## Bacillus subtilis bsaA – Glutathione peroxidase homolog BsaA

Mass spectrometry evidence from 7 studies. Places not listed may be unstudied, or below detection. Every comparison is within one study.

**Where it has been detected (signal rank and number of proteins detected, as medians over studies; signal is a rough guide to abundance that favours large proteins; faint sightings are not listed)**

spores — #660 of 1300 (1 study)
spores and germinating cells — #740 of 1500 (1 study)
pellicle biofilm — #1300 of 2500 (1 study)
cultured cells — #1200 of 1900 (2 studies, 1100 to 1200)

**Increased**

Bacillus subtilis PY79 wild-type cells | 3% ethanol (60 min) vs untreated | 3.7-fold (n=3)
Bacillus subtilis PY79 cells with clean deletion of rsbRA-rsbS and all other stressosome components | 3% ethanol (60 min) vs untreated, in stressosome deletion strain | 1.8-fold (n=3)
Bacillus subtilis PY79 cells with stop codons in rsbRA and rsbS and deletion of other stressosome components | 3% ethanol (60 min) vs untreated, in rsbRA/rsbS stop-codon strain | 2.3-fold (n=3)
Bacillus subtilis 168 cells grown in LB | transition phase vs late exponential phase, wild type | 1.5-fold (n=4)
pellicle biofilm of Bacillus subtilis NCIB 3610 | 20 h vs 8 h of biofilm growth | 2.3-fold (n=3)
pellicle biofilm of Bacillus subtilis NCIB 3610 | 32 h vs 8 h of biofilm growth | 2-fold (n=3)

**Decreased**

cytosolic fraction of Bacillus subtilis 168 carrying pRAG3::isaA grown in LB medium | subtilin-induced IsaA production (2 h) vs non-induced | quantified only in non-induced (n=3)